## PHKA1, Phosphorylase b kinase regulatory subunit, Gallus gallus

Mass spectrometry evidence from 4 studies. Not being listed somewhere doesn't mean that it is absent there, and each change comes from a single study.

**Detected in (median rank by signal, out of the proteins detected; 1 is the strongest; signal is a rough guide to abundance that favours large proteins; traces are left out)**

breast muscle | rank 65 of 1300 (1 study)
DT40 cells | rank 2700 of 6100 (1 study)
liver | rank 3600 of 5300 (1 study)

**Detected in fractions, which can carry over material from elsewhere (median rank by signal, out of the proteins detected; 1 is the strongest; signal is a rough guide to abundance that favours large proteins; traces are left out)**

pectoralis major muscle, sarcoplasmic reticulum | rank 120 of 1700 (1 study)